**Drosophila melanogaster SIDL Trafficking protein particle complex subunit 10 [Q9VFB7]**

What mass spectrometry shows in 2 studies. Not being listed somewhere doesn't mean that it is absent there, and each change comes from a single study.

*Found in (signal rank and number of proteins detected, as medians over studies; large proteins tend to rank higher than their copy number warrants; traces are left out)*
• S2R+ cells [rank 2100 of 4200 (1 study)]
• prepupa [rank 4300 of 6900 (1 study)]

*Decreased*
• Drosophila S2R+ cells | Fl(2)d knockdown vs lacZ control knockdown | 1.6-fold (n=4)